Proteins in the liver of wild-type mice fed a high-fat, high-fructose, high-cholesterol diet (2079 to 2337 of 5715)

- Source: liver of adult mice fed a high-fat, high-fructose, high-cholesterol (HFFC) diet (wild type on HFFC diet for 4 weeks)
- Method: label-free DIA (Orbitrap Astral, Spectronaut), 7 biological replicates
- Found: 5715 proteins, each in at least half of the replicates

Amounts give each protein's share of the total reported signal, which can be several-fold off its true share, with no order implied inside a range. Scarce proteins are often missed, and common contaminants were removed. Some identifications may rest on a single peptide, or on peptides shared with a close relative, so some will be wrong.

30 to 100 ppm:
ATP-binding cassette sub-family D member 1 (Abcd1) [P48410]; Acyl-coenzyme A thioesterase 8 (Acot8) [P58137]; Alpha-centractin (Actr1a) [P61164]; Beta-centractin (Actr1b) [Q8R5C5]; Disintegrin and metalloproteinase domain-containing protein 10 (Adam10) [O35598]; Adenylosuccinate synthetase isozyme 1 (Adss1) [P28650]; Putative adenosylhomocysteinase 3 (Ahcyl2) [Q68FL4]; Acidic leucine-rich nuclear phosphoprotein 32 family member B (Anp32b) [Q9EST5]; AP-3 complex subunit beta-1 (Ap3b1) [Q9Z1T1]; AP-3 complex subunit sigma-1 (Ap3s1) [Q9DCR2]; ADP-ribosylation factor 6 (Arf6) [P62331]; Arginine and glutamate-rich protein 1 (Arglu1) [Q3UL36]; E3 ubiquitin-protein ligase ARIH1 (Arih1) [Q9Z1K5]; ADP-ribosylation factor-like protein 6-interacting protein 1 (Arl6ip1) [Q9JKW0]; Arylsulfatase B (Arsb) [P50429]; Activating signal cointegrator 1 complex subunit 1 (Ascc1) [Q9D8Z1]; Asialoglycoprotein receptor 2 (Asgr2) [P24721]; Endoplasmic reticulum transmembrane helix translocase (Atp13a1) [Q9EPE9]; V-type proton ATPase subunit H (Atp6v1h) [Q8BVE3]; Ataxin-2-like protein (Atxn2l) [Q7TQH0]; BRISC and BRCA1-A complex member 1 (Babam1) [Q3UI43]; Mitotic checkpoint protein BUB3 (Bub3) [Q9WVA3]; Complement component C9 (C9) [P06683]; Carbonic anhydrase-related protein (Ca8) [P28651]; Calcium-binding protein 39 (Cab39) [Q06138].
Calcyclin-binding protein (Cacybp) [Q9CXW3]; Calpain-2 catalytic subunit (Capn2) [O08529]; Calpastatin (Cast) [P51125]; Cell division cycle and apoptosis regulator protein 1 (Ccar1) [Q8CH18]; Coiled-coil domain-containing protein 22 (Ccdc22) [Q9JIG7]; Leukocyte surface antigen CD47 (Cd47) [Q61735]; Serine/threonine-protein kinase MRCK beta (Cdc42bpb) [Q7TT50]; Charged multivesicular body protein 3 (Chmp3) [Q9CQ10]; Cytosolic iron-sulfur assembly component 2B (Ciao2b) [Q9D187]; CDGSH iron-sulfur domain-containing protein 3, mitochondrial (Cisd3) [B1AR13]; Creatine kinase B-type (Ckb) [Q04447]; Methylosome subunit pICln (Clns1a) [Q61189]; COX assembly mitochondrial protein homolog (Cmc1) [Q9CPZ8]; COMM domain-containing protein 2 (Commd2) [Q8BXC6]; Ubiquinone biosynthesis O-methyltransferase, mitochondrial (Coq3) [Q8BMS4]; Copine-1 (Cpne1) [Q8C166]; Protein CREG1 (Creg1) [O88668]; Crk-like protein (Crkl) [P47941]; Cysteine and glycine-rich protein 1 (Csrp1) [P97315]; Cullin-4A (Cul4a) [Q3TCH7]; Cullin-5 (Cul5) [Q9D5V5]; Cytochrome P450 4A10 (Cyp4a10) [O88833]; Cytochrome P450 4A14 (Cyp4a14) [O35728]; Cytochrome P450 7A1 (Cyp7a1) [Q64505]; Dynactin subunit 3 (Dctn3) [Q9Z0Y1].
ATP-dependent RNA helicase DDX3X (Ddx3x) [Q62167]; ATP-dependent RNA helicase DDX3Y (Ddx3y) [Q62095]; DEP domain-containing mTOR-interacting protein (Deptor) [Q570Y9]; Diacylglycerol O-acyltransferase 1 (Dgat1) [Q9Z2A7]; Deoxyguanosine kinase, mitochondrial (Dguok) [Q9QX60]; Short-chain dehydrogenase/reductase 3 (Dhrs3) [O88876]; DnaJ homolog subfamily B member 4 (Dnajb4) [Q9D832]; DnaJ homolog subfamily C member 1 (Dnajc1) [Q61712]; Mitochondrial import inner membrane translocase subunit TIM14 (Dnajc19) [Q9CQV7]; Desmoplakin (Dsp) [E9Q557]; Dual specificity protein phosphatase 23 (Dusp23) [Q6NT99]; Dual specificity protein phosphatase 3 (Dusp3) [Q9D7X3]; Probable rRNA-processing protein EBP2 (Ebna1bp2) [Q9D903]; Etoposide-induced protein 2.4 (Ei24) [Q61070]; Translation initiation factor eIF2B subunit beta (Eif2b2) [Q99LD9]; Translation initiation factor eIF2B subunit epsilon (Eif2b5) [Q8CHW4]; ER membrane protein complex subunit 6 (Emc6) [Q9CQW0]; ER membrane protein complex subunit 8 (Emc8) [O70378]; Echinoderm microtubule-associated protein-like 2 (Eml2) [Q7TNG5]; Endoglin (Eng) [Q63961]; Band 4.1-like protein 2 (Epb41l2) [O70318]; Epsin-1 (Epn1) [Q80VP1]; ELKS/Rab6-interacting/CAST family member 1 (Erc1) [Q99MI1]; Erlin-2 (Erlin2) [Q8BFZ9]; ERO1-like protein beta (Ero1b) [Q8R2E9].
Ethanolamine kinase 2 (Etnk2) [A7MCT6]; Acyl-CoA (8-3)-desaturase (Fads1) [Q920L1]; Protein FAM114A2 (Fam114a2) [Q8VE88]; Protein FAM210B, mitochondrial (Fam210b) [Q9D8B6]; Protein FAM98A (Fam98a) [Q3TJZ6]; Protein FAM98B (Fam98b) [Q80VD1]; FERM, ARHGEF and pleckstrin domain-containing protein 1 (Farp1) [F8VPU2]; Peptidyl-prolyl cis-trans isomerase FKBP8 (Fkbp8) [O35465]; Flotillin-1 (Flot1) [O08917]; Flotillin-2 (Flot2) [Q60634]; GTPase-activating protein and VPS9 domain-containing protein 1 (Gapvd1) [Q6PAR5]; Glutamine amidotransferase-like class 1 domain-containing protein 1 (Gatd1) [Q8BFQ8]; 2-amino-3-ketobutyrate coenzyme A ligase, mitochondrial (Gcat) [O88986]; GTP cyclohydrolase 1 (Gch1) [Q05915]; Golgi apparatus protein 1 (Glg1) [Q61543]; Predicted gene, 56451 (Gm56451) [A0A338P6I9]; Golgi integral membrane protein 4 (Golim4) [Q8BXA1]; Phosphatidylinositol-glycan-specific phospholipase D (Gpld1) [O70362]; Glutathione S-transferase Mu 4 (Gstm4) [Q8R5I6]; Intracellular hyaluronan-binding protein 4 (Habp4) [Q9JKS5]; Very-long-chain (3R)-3-hydroxyacyl-CoA dehydratase 2 (Hacd2) [Q9D3B1]; Hepatoma-derived growth factor-related protein 2 (Hdgfl2) [Q3UMU9]; Heparan-alpha-glucosaminide N-acetyltransferase (Hgsnat) [Q3UDW8]; Huntingtin-interacting protein 1 (Hip1) [Q8VD75]; High mobility group protein B3 (Hmgb3) [O54879].
Hippocalcin-like protein 1 (Hpcal1) [P62748]; HCLS1-binding protein 3 (Hs1bp3) [Q3TC93]; Intercellular adhesion molecule 1 (Icam1) [P13597]; Interferon inducible GTPase 1C (Iigp1c) [Q3UED7]; Interleukin-1 receptor accessory protein (Il1rap) [Q61730]; Inosine-5'-monophosphate dehydrogenase 1 (Impdh1) [P50096]; Inhibitor of carbonic anhydrase (Inhca) [Q9DBD0]; Inositol polyphosphate 1-phosphatase (Inpp1) [P49442]; Isochorismatase domain-containing protein 2B (Isoc2b) [Q9DCC7]; Integrin alpha-5 (Itga5) [P11688]; Protein KTI12 homolog (Kti12) [Q9D1R2]; Glutathione S-transferase LANCL1 (Lancl1) [O89112]; Galectin-3-binding protein (Lgals3bp) [Q07797]; Galectin-8 (Lgals8) [Q9JL15]; Legumain (Lgmn) [O89017]; Lipolysis-stimulated lipoprotein receptor (Lsr) [Q99KG5]; Protein LZIC (Lzic) [Q8K3C3]; Mitogen-activated protein kinase 3 (Mapk3) [Q63844]; MARCKS-related protein (Marcksl1) [P28667]; Microtubule-associated serine/threonine-protein kinase 3 (Mast3) [Q3U214]; Membrane-bound acylglycerophosphatidylinositol O-acyltransferase MBOAT7 (Mboat7) [Q8CHK3]; Methionine aminopeptidase 1 (Metap1) [Q8BP48]; MICOS complex subunit Mic10 (Micos10) [Q7TNS2]; Carbohydrate-responsive element-binding protein (Mlxipl) [Q99MZ3]; Putative helicase MOV-10 (Mov10) [P23249].
Large ribosomal subunit protein uL14m (Mrpl14) [Q9D1I6]; Large ribosomal subunit protein bL17m (Mrpl17) [Q9D8P4]; Large ribosomal subunit protein uL2m (Mrpl2) [Q9D773]; Large ribosomal subunit protein mL39 (Mrpl39) [Q9JKF7]; Large ribosomal subunit protein mL41 (Mrpl41) [Q9CQN7]; Large ribosomal subunit protein mL43 (Mrpl43) [Q99N89]; Large ribosomal subunit protein mL50 (Mrpl50) [Q8VDT9]; Large ribosomal subunit protein mL63 (Mrpl57) [Q9CQF8]; Small ribosomal subunit protein mS25 (Mrps25) [Q9D125]; Ribosome-recycling factor, mitochondrial (Mrrf) [Q9D6S7]; Metastasis-associated protein MTA2 (Mta2) [Q9R190]; Mitochondrial carrier homolog 1 (Mtch1) [Q791T5]; Unconventional myosin-XVIIIa (Myo18a) [Q9JMH9]; N-alpha-acetyltransferase 50 (Naa50) [Q6PGB6]; NADH dehydrogenase [ubiquinone] 1 alpha subcomplex subunit 3 (Ndufa3) [Q9CQ91]; NADH dehydrogenase [ubiquinone] 1 beta subcomplex subunit 7 (Ndufb7) [Q9CR61]; Nuclear factor 1 A-type (Nfia) [Q02780]; Neutrophilic granule protein (Ngp) [O08692]; Nucleoside diphosphate kinase 3 (Nme3) [Q9WV85]; NAD(P)H dehydrogenase [quinone] 1 (Nqo1) [Q64669]; RNA cytosine C(5)-methyltransferase NSUN2 (Nsun2) [Q1HFZ0]; 5'(3')-deoxyribonucleotidase, cytosolic type (Nt5c) [Q9JM14]; Uridine diphosphate glucose pyrophosphatase NUDT14 (Nudt14) [Q9D142]; Diphosphoinositol polyphosphate phosphohydrolase 2 (Nudt4) [Q8R2U6]; Nuclear mitotic apparatus protein 1 (Numa1) [E9Q7G0].
Protein numb homolog (Numb) [Q9QZS3]; Nuclear pore complex protein Nup93 (Nup93) [Q8BJ71]; UDP-N-acetylglucosamine--peptide N-acetylglucosaminyltransferase 110 kDa subunit (Ogt) [Q8CGY8]; Oligosaccharyltransferase complex subunit OSTC (Ostc) [Q78XF5]; Mitochondrial inner membrane protein OXA1L (Oxa1l) [Q8BGA9]; Oxidoreductase NAD-binding domain-containing protein 1 (Oxnad1) [Q8VE38]; Ig heavy chain V region MOPC 104E (P01756); Platelet-activating factor acetylhydrolase IB subunit alpha2 (Pafah1b2) [Q61206]; Membrane progesterone receptor epsilon (Paqr9) [Q6TCG2]; Protein mono-ADP-ribosyltransferase PARP9 (Parp9) [Q8CAS9]; Programmed cell death protein 4 (Pdcd4) [Q61823]; [Pyruvate dehydrogenase (acetyl-transferring)] kinase isozyme 1, mitochondrial (Pdk1) [Q8BFP9]; Peroxisomal ATPase PEX1 (Pex1) [Q5BL07]; Peroxisomal membrane protein PEX16 (Pex16) [Q91XC9]; Peroxisome assembly protein 26 (Pex26) [Q8BGI5]; Phosphorylase b kinase regulatory subunit alpha, liver isoform (Phka2) [Q8BWJ3]; Perilipin-3 (Plin3) [Q9DBG5]; Calcium-independent phospholipase A2-gamma (Pnpla8) [Q8K1N1]; Serum paraoxonase/arylesterase 2 (Pon2) [Q62086]; Amidophosphoribosyltransferase (Ppat) [Q8CIH9]; Protein phosphatase methylesterase 1 (Ppme1) [Q8BVQ5]; Serine/threonine-protein phosphatase 2A catalytic subunit alpha isoform (Ppp2ca) [P63330]; Serine/threonine-protein phosphatase 2A 56 kDa regulatory subunit alpha isoform (Ppp2r5a) [Q6PD03]; Serine/threonine-protein phosphatase 6 regulatory subunit 3 (Ppp6r3) [Q922D4]; Interferon-inducible double-stranded RNA-dependent protein kinase activator A (Prkra) [Q9WTX2].
Phosphatidylglycerophosphatase and protein-tyrosine phosphatase 1 (Ptpmt1) [Q66GT5]; 6-pyruvoyl tetrahydrobiopterin synthase (Pts) [Q9R1Z7]; RNA-binding protein Raly (Raly) [Q64012]; Ribokinase (Rbks) [Q8R1Q9]; RNA-binding protein with multiple splicing 2 (Rbpms2) [Q8VC52]; Retinol dehydrogenase 11 (Rdh11) [Q9QYF1]; Cis-retinol/androgen dehydrogenase type 3 (Rdh9) [Q8K5C8]; RNA-binding protein with serine-rich domain 1 (Rnps1) [Q99M28]; Reactive oxygen species modulator 1 (Romo1) [P60603]; Ribosomal L1 domain-containing protein 1 (Rsl1d1) [Q8BVY0]; Protein RUFY3 (Rufy3) [Q9D394]; RWD domain-containing protein 1 (Rwdd1) [Q9CQK7]; Small COPII coat GTPase SAR1A (Sar1a) [P36536]; Secretory carrier-associated membrane protein 3 (Scamp3) [O35609]; Retinoid-inducible serine carboxypeptidase (Scpep1) [Q920A5]; Syndecan-4 (Sdc4) [O35988]; Protein transport protein Sec23B (Sec23b) [Q9D662]; SEC23-interacting protein (Sec23ip) [Q6NZC7]; Plasma protease C1 inhibitor (Serping1) [P97290]; Splicing factor 3A subunit 3 (Sf3a3) [Q9D554]; SH3 domain-binding glutamic acid-rich-like protein 2 (Sh3bgrl2) [Q8BG73]; NAD-dependent protein deacetylase sirtuin-2 (Sirt2) [Q8VDQ8]; Mitochondrial adenyl nucleotide antiporter SLC25A24 (Slc25a24) [Q8BMD8]; Adenosine 3'-phospho 5'-phosphosulfate transporter 1 (Slc35b2) [Q91ZN5]; Amino acid transporter heavy chain SLC3A2 (Slc3a2) [P10852].
Cationic amino acid transporter 2 (Slc7a2) [P18581]; Stromal membrane-associated protein 2 (Smap2) [Q7TN29]; Structural maintenance of chromosomes protein 1A (Smc1a) [Q9CU62]; Sorting nexin-1 (Snx1) [Q9WV80]; Spectrin beta chain, erythrocytic (Sptb) [P15508]; Serine/arginine-rich splicing factor 3 (Srsf3) [P84104]; Serine/arginine-rich splicing factor 4 (Srsf4) [Q8VE97]; Single-stranded DNA-binding protein, mitochondrial (Ssbp1) [Q9CYR0]; FACT complex subunit SSRP1 (Ssrp1) [Q08943]; STAM-binding protein (Stambp) [Q9CQ26]; Syntaxin-4 (Stx4) [P70452]; Protein SGT1 homolog (Sugt1) [Q9CX34]; Small ubiquitin-related modifier 1 (Sumo1) [P63166]; FACT complex subunit SPT16 (Supt16h) [Q920B9]; Transgelin (Tagln) [P37804]; Tax1-binding protein 3 (Tax1bp3) [Q9DBG9]; Tubulin-specific chaperone C (Tbcc) [Q8VCN9]; FAST kinase domain-containing protein 4 (Tbrg4) [Q91YM4]; Transferrin receptor protein 2 (Tfr2) [Q9JKX3]; L-threonine aldolase (Tha1) [Q6XPS7]; Mitochondrial import inner membrane translocase subunit Tim21 (Timm21) [Q8CCM6]; Tight junction protein 1 (Tjp1) [P39447]; Transmembrane protein 11, mitochondrial (Tmem11) [Q8BK08]; Trimethyllysine dioxygenase, mitochondrial (Tmlhe) [Q91ZE0]; Tensin-1 (Tns1) [E9Q0S6].
Toll-interacting protein (Tollip) [Q9QZ06]; Target of Myb1 membrane trafficking protein (Tom1) [O88746]; Mitochondrial import receptor subunit TOM5 homolog (Tomm5) [B1AXP6]; Torsin-1A-interacting protein 1 (Tor1aip1) [Q921T2]; Tropomyosin beta chain (Tpm2) [P58774]; Transformer-2 protein homolog beta (Tra2b) [P62996]; Translocating chain-associated membrane protein 1 (Tram1) [Q91V04]; Thyroid hormone receptor interactor 11 (Trip11) [E9Q512]; Tumor susceptibility gene 101 protein (Tsg101) [Q61187]; Translocator protein (Tspo) [P50637]; Thiosulfate sulfurtransferase/rhodanese-like domain-containing protein 3 (Tstd3) [Q9D0B5]; Tubulin--tyrosine ligase-like protein 12 (Ttll12) [Q3UDE2]; SUMO-activating enzyme subunit 2 (Uba2) [Q9Z1F9]; NEDD8-activating enzyme E1 catalytic subunit (Uba3) [Q8C878]; Ubiquitin-associated protein 2-like (Ubap2l) [Q80X50]; NEDD8-conjugating enzyme UBE2F-B (Ube2fb/Ube2f) [Q3UWQ3]; NEDD8-conjugating enzyme Ubc12 (Ube2m) [P61082]; Beta-ureidopropionase (Upb1) [Q8VC97]; Uroporphyrinogen decarboxylase (Urod) [P70697]; UV radiation resistance-associated protein (Uvrag) [Q8K245]; Vacuolar protein sorting-associated protein 11 homolog (Vps11) [Q91W86]; Vacuolar protein-sorting-associated protein 25 (Vps25) [Q9CQ80]; Vacuolar protein-sorting-associated protein 36 (Vps36) [Q91XD6]; Vacuolar protein sorting-associated protein 4B (Vps4b) [P46467]; Vesicle transport through interaction with t-SNAREs homolog 1B (Vti1b) [O88384].
Actin nucleation-promoting factor WASL (Wasl) [Q91YD9]; WD repeat-containing protein 82 (Wdr82) [Q8BFQ4]; Exportin-1 (Xpo1) [Q6P5F9]; X-ray repair cross-complementing protein 5 (Xrcc5) [P27641]; Tyrosine--tRNA ligase, mitochondrial (Yars2) [Q8BYL4]; Synaptobrevin homolog YKT6 (Ykt6) [Q9CQW1]; ATP-dependent zinc metalloprotease YME1L1 (Yme1l1) [O88967]; Protein archease (Zbtb8os) [Q505B7]; AN1-type zinc finger protein 6 (Zfand6) [Q9DCH6].